LOC100795309, Ras-related protein Rab7, Glycine max

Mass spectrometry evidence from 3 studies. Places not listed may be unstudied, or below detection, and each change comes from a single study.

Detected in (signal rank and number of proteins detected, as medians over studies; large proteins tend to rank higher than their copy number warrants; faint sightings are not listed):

root  #610 of 5500 (1 study)
radicle  #650 of 3100 (1 study)
leaf  #1200 of 7200 (1 study)